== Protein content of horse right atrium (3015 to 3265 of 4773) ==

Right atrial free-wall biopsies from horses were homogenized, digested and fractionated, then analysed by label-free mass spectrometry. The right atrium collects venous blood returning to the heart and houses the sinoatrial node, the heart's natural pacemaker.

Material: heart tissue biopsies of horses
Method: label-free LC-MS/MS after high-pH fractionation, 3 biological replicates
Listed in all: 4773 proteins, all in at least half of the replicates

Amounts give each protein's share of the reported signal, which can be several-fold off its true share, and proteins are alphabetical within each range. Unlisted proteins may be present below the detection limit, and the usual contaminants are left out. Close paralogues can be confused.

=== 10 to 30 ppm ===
AACS, acetoacetyl-CoA synthetase
ABCA9, ATP-binding cassette, sub-family A (ABC1), member 9
ABCF2, ATP-binding cassette, sub-family F (GCN20), member 2
ACOT7, acyl-CoA thioesterase 7
ACP2, acid phosphatase 2, lysosomal
AGM, Angiomodulin
AGPAT3, 1-acylglycerol-3-phosphate O-acyltransferase 3
ANKMY2, ankyrin repeat and MYND domain containing 2
ARFGEF1, ADP-ribosylation factor guanine nucleotide-exchange factor 1 (brefeldin A-inhibited)
ARHGEF2, Rho/Rac guanine nucleotide exchange factor (GEF) 2
ASAP1, ArfGAP with SH3 domain, ankyrin repeat and PH domain 1
ATP6AP1, ATPase, H+ transporting, lysosomal accessory protein 1
BID, BH3 interacting domain death agonist
BNIP3, BCL2/adenovirus E1B 19kDa interacting protein 3
C19orf52, chromosome 19 open reading frame 52
C8G, complement component 8, gamma polypeptide
C9orf64, chromosome 9 open reading frame 64
CALCOCO1, calcium binding and coiled-coil domain 1
CAMK2A, calcium/calmodulin-dependent protein kinase II alpha
CAMLG, calcium modulating ligand
CAPZA1, capping protein (actin filament) muscle Z-line, alpha 1
CCDC25, coiled-coil domain containing 25
CD14, Equus caballus CD14 molecule (CD14), mRNA.
CD5L, CD5 molecule-like
CD82, CD82 molecule
CEP170, centrosomal protein 170kDa
CHCHD6, coiled-coil-helix-coiled-coil-helix domain containing 6
CHMP1B, charged multivesicular body protein 1B
CMC1, C-x(9)-C motif containing 1
CNBP, CCHC-type zinc finger, nucleic acid binding protein
CNOT1, CCR4-NOT transcription complex, subunit 1
CNRIP1, cannabinoid receptor interacting protein 1
COBLL1, cordon-bleu WH2 repeat protein-like 1
COG5, component of oligomeric golgi complex 5
COLEC12, collectin sub-family member 12
COMMD2, COMM domain containing 2
COPZ2, coatomer protein complex, subunit zeta 2
CPSF6, cleavage and polyadenylation specific factor 6, 68kDa
CPSF7, cleavage and polyadenylation specific factor 7, 59kDa
CSK, c-src tyrosine kinase
CSRP2, cysteine and glycine-rich protein 2
CTDP1, CTD (carboxy-terminal domain, RNA polymerase II, polypeptide A) phosphatase, subunit 1
CTPS1, CTP synthase 1
CTSA, cathepsin A
CTSV, Uncharacterized protein
DAZAP1, DAZ associated protein 1
DCAKD, dephospho-CoA kinase domain containing
DCPS, decapping enzyme, scavenger
DDX23, DEAD (Asp-Glu-Ala-Asp) box polypeptide 23
DENND5B, DENN/MADD domain containing 5B
DLGAP4, discs, large (Drosophila) homolog-associated protein 4
DMAC2, ATP5S-like
DMPK, dystrophia myotonica-protein kinase
DNAJC28, Equus caballus DnaJ (Hsp40) homolog, subfamily C, member 28 (DNAJC28), mRNA.
DUT, deoxyuridine triphosphatase
ECI2, enoyl-CoA delta isomerase 2
EFL1, elongation factor Tu GTP binding domain containing 1
EIF2B3, Translation initiation factor eIF-2B subunit gamma-like protein
EIF3F, eukaryotic translation initiation factor 3, subunit F
ELMO1, engulfment and cell motility 1
EMC8, ER membrane protein complex subunit 8
EML4, echinoderm microtubule associated protein like 4
ENSECAG00000002016, Uncharacterized protein
ENSECAG00000002652, Uncharacterized protein
ENSECAG00000008878, Uncharacterized protein
ENSECAG00000010117, Uncharacterized protein
ENSECAG00000010882, Pyrroline-5-carboxylate reductase
ENSECAG00000011636, Uncharacterized protein
ENSECAG00000014838, Uncharacterized protein
ENSECAG00000015906, Uncharacterized protein
ENSECAG00000016052, Uncharacterized protein
ENSECAG00000021671, Uncharacterized protein
EPHB3, EPH receptor B3
ERBIN, erbb2 interacting protein
ERI3, ERI1 exoribonuclease family member 3
EWSR1, EWS RNA-binding protein 1
EXOC5, exocyst complex component 5
F10, coagulation factor X
FAM114A1, family with sequence similarity 114, member A1
FAM26F, family with sequence similarity 26, member F
FBXL4, F-box and leucine-rich repeat protein 4
FBXO40, F-box protein 40
FHIT, fragile histidine triad
FHL3, four and a half LIM domains 3
FOXRED1, FAD-dependent oxidoreductase domain containing 1
FRMD5, FERM domain containing 5
GAB1, Uncharacterized protein
GALE, UDP-galactose-4-epimerase
GBA2, glucosidase, beta (bile acid) 2
GDPD1, glycerophosphodiester phosphodiesterase domain containing 1
GGPS1, geranylgeranyl diphosphate synthase 1
GIT1, G protein-coupled receptor kinase interacting ArfGAP 1
GLYCTK, glycerate kinase
GNAI3, guanine nucleotide binding protein (G protein), alpha inhibiting activity polypeptide 3
GOLGA5, golgin A5
GOLM1, golgi membrane protein 1
GSK3B, glycogen synthase kinase 3 beta
HABP4, hyaluronan binding protein 4
HACD3, protein tyrosine phosphatase-like A domain containing 1
HCLS1, hematopoietic cell-specific Lyn substrate 1
HDAC7, histone deacetylase 7
HECTD3, HECT domain containing E3 ubiquitin protein ligase 3
HMGN2, high mobility group nucleosomal binding domain 2
HRAS, Harvey rat sarcoma viral oncogene homolog
HSPA4L, heat shock 70kDa protein 4-like
HSPBP1, HSPA (heat shock 70kDa) binding protein, cytoplasmic cochaperone 1
IRGQ, immunity-related GTPase family, Q
ITM2B, integral membrane protein 2B
KIF1BP
KPNA6, karyopherin alpha 6 (importin alpha 7)
LAMTOR4, late endosomal/lysosomal adaptor, MAPK and MTOR activator 4
LMAN2L, lectin, mannose-binding 2-like
LTF, Equus caballus lactotransferrin (LTF), mRNA.
MAGOH, mago-nashi homolog, proliferation-associated (Drosophila)
MARCKSL1, MARCKS-like 1
MICALL1, MICAL-like 1
MIGA2, family with sequence similarity 73, member B
MOCS3, Adenylyltransferase and sulfurtransferase MOCS3
MPZ, Equus caballus myelin protein zero (MPZ), mRNA.
MRAS, muscle RAS oncogene homolog
MRPL16, mitochondrial ribosomal protein L16
MRPL44, mitochondrial ribosomal protein L44
MRPL53, mitochondrial ribosomal protein L53
MRPL58, immature colon carcinoma transcript 1
MRPS30, mitochondrial ribosomal protein S30
MTFP1, mitochondrial fission process 1
MTHFD2L, methylenetetrahydrofolate dehydrogenase (NADP+ dependent) 2-like
MTMR1, myotubularin related protein 1
MTR, 5-methyltetrahydrofolate-homocysteine methyltransferase
NAA25, N(alpha)-acetyltransferase 25, NatB auxiliary subunit
NARS2, asparaginyl-tRNA synthetase 2, mitochondrial (putative)
NELFB, negative elongation factor complex member B
NGRN, neugrin, neurite outgrowth associated
NMNAT1, Nicotinamide mononucleotide adenylyltransferas 1-like protein
NMRAL1, NmrA-like family domain containing 1
NUB1, negative regulator of ubiquitin-like proteins 1
NUDT12, nudix (nucleoside diphosphate linked moiety X)-type motif 12
NUDT13, nudix (nucleoside diphosphate linked moiety X)-type motif 13
NUP214, nucleoporin 214kDa
NUP62, nucleoporin 62kDa
NXN, nucleoredoxin
OLFML3, olfactomedin-like 3
OSBPL2, oxysterol binding protein-like 2
OTUD6B, OTU domain containing 6B
P4HA1, prolyl 4-hydroxylase, alpha polypeptide I
PAOX, polyamine oxidase (exo-N4-amino)
PAWR, PRKC, apoptosis, WT1, regulator
PBXIP1, pre-B-cell leukemia homeobox interacting protein 1
PDE12, phosphodiesterase 12
PDGFRA, platelet-derived growth factor receptor, alpha polypeptide
PDS5B, PDS5, regulator of cohesion maintenance, homolog B (S. cerevisiae)
PITRM1, pitrilysin metallopeptidase 1
PLCD4, phospholipase C, delta 4
PLEKHG3, pleckstrin homology domain containing, family G (with RhoGef domain) member 3
PODN, podocan
POMGNT2, protein O-linked mannose N-acetylglucosaminyltransferase 2 (beta 1,4-)
POPDC2, popeye domain containing 2
PPP1R14A, protein phosphatase 1, regulatory (inhibitor) subunit 14A
PPP6C, protein phosphatase 6, catalytic subunit
PPTC7, PTC7 protein phosphatase homolog (S. cerevisiae)
PRAF2, PRA1 domain family, member 2
PRPF6, pre-mRNA processing factor 6
PRRC2A, proline-rich coiled-coil 2A
PSMG3, proteasome (prosome, macropain) assembly chaperone 3
PTP4A2, protein tyrosine phosphatase type IVA, member 2
PTS, 6-pyruvoyltetrahydropterin synthase
RAB23, RAB23, member RAS oncogene family
RABL3, RAB, member of RAS oncogene family-like 3
RAD50, RAD50 homolog (S. cerevisiae)
RANBP3, RAN binding protein 3
RB1CC1, RB1-inducible coiled-coil 1
RBM12, Equus caballus RNA binding motif protein 12 (RBM12), mRNA.
RBM38, RNA binding motif protein 38
RBP4, Equus caballus retinol binding protein 4, plasma (RBP4), mRNA.
REPS1, RALBP1 associated Eps domain containing 1
RETREG1, family with sequence similarity 134, member B
RGS6, regulator of G-protein signaling 6
RPA2, replication protein A2, 32kDa
RPS29, ribosomal protein S29
RUFY3, RUN and FYVE domain containing 3
SCYL2, SCY1-like 2 (S. cerevisiae)
SDSL, serine dehydratase-like
SEC63, SEC63 homolog (S. cerevisiae)
SEL1L, sel-1 suppressor of lin-12-like (C. elegans)
SELENOP, Equus caballus selenoprotein P, plasma, 1 (SEPP1), mRNA.
SEMA4B, sema domain, immunoglobulin domain (Ig), transmembrane domain (TM) and short cytoplasmic domain, (semaphorin) 4B
SGPL1, sphingosine-1-phosphate lyase 1
SLC44A1, solute carrier family 44 (choline transporter), member 1
SLIT3, slit homolog 3 (Drosophila)
SMG6, SMG6 nonsense mediated mRNA decay factor
SNRNP40, small nuclear ribonucleoprotein 40kDa (U5)
SRC, SRC proto-oncogene, non-receptor tyrosine kinase
SRM, spermidine synthase
STAM2, signal transducing adaptor molecule (SH3 domain and ITAM motif) 2
STARD10, StAR-related lipid transfer (START) domain containing 10
STAT5B, signal transducer and activator of transcription 5B
STMN2, stathmin 2
SUGP2, SURP and G patch domain containing 2
SYN1, synapsin I
SYT1, synaptotagmin I
TAF15, TAF15 RNA polymerase II, TATA box binding protein (TBP)-associated factor, 68kDa
TBC1D17, TBC1 domain family, member 17
TBCC, tubulin folding cofactor C
TBCEL, tubulin folding cofactor E-like
TBK1, TANK-binding kinase 1
TCERG1, transcription elongation regulator 1
TDRD3, tudor domain containing 3
TGFB1I1, transforming growth factor beta 1 induced transcript 1
TIMM23, Uncharacterized protein
TMED8, transmembrane emp24 protein transport domain containing 8
TMEM35A, transmembrane protein 35
TOP3B, topoisomerase (DNA) III beta
TRAPPC12, trafficking protein particle complex 12
TRAPPC6B, trafficking protein particle complex 6B
TTC19, tetratricopeptide repeat domain 19
UBE2Z, ubiquitin-conjugating enzyme E2Z
UBQLN4, ubiquilin 4
UQCC3, ubiquinol-cytochrome c reductase complex assembly factor 3
VNN1, vanin 1
VTI1B, vesicle transport through interaction with t-SNAREs 1B
WDR26, WD repeat domain 26
WDR48, WD repeat domain 48
YME1L1, YME1-like 1 ATPase
ZC3H14, zinc finger CCCH-type containing 14
ZFYVE19, zinc finger, FYVE domain containing 19
ZPR1, ZPR1 zinc finger

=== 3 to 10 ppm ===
AS3MT, arsenite methyltransferase
CBL, Cbl proto-oncogene, E3 ubiquitin protein ligase
CNPY3, canopy FGF signaling regulator 3
EFHD2, EF-hand domain family, member D2
ENSECAG00000016257, Uncharacterized protein
FUOM, fucose mutarotase
GOLGA2, Uncharacterized protein
HSD17B11, hydroxysteroid (17-beta) dehydrogenase 11
MRPL45, mitochondrial ribosomal protein L45
MRPS18A, mitochondrial ribosomal protein S18A
NBEA, neurobeachin
NEXN, nexilin (F actin binding protein)
NRIP2, nuclear receptor interacting protein 2
NUDT14, nudix (nucleoside diphosphate linked moiety X)-type motif 14
PLEKHA2, pleckstrin homology domain containing, family A (phosphoinositide binding specific) member 2
RASAL2, RAS protein activator like 2
SELH, Equus caballus selenoprotein H (SELH), mRNA.
SPCS3, signal peptidase complex subunit 3 homolog (S. cerevisiae)
TAX1BP1, Uncharacterized protein
TMED1, transmembrane emp24 protein transport domain containing 1
TP53I11, tumor protein p53 inducible protein 11
UBR3, ubiquitin protein ligase E3 component n-recognin 3 (putative)
VPS11, vacuolar protein sorting 11 homolog (S. cerevisiae)
VWF, von Willebrand factor precursor
WASL, Wiskott-Aldrich syndrome-like